Title: Plasmodium falciparum Histone H2B (PF3D7_0714000)

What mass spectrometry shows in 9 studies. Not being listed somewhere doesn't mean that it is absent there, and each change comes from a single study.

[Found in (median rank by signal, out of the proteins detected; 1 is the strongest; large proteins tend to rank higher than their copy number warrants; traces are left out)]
- gametocytes; no. 6 of 4300 (1 study)
- cultured cells (Plasmodium falciparum with Homo sapiens); no. 5 of 2500 (1 study)
- cultured cells; no. 17 of 3500 (3 studies, 4 to 33)
- asexual blood stage (Plasmodium falciparum with Homo sapiens); no. 46 of 5900 (1 study)
- stage V gametocytes; no. 160 of 2300 (1 study)

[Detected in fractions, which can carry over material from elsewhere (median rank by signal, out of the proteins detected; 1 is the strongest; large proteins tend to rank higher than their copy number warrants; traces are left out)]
- gametocytes, 45-60% sucrose fraction; no. 98 of 1700 (1 study)
- gametocytes, 25-35% sucrose fraction; no. 110 of 1600 (1 study)
- gametocytes, 35-45% sucrose fraction; no. 170 of 1700 (1 study)

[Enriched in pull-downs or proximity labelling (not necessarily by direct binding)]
- GFP-trap pull-downs from nuclear extract of mixed-stage asexual Plasmodium falciparum 3D7 parasites; BDP1-GFP pull-down vs control beads: 4.5x (n=4)
- anti-HA pull-downs from nuclear extract of mixed-stage asexual Plasmodium falciparum 3D7 parasites; BDP2-HA pull-down vs control beads: 3.3x (n=4)
- probe pull-downs from saponin-freed Plasmodium falciparum 3D7 blood-stage parasites; probe 1591 pull-down vs DMSO control: quantified only in probe 1591 (n=3)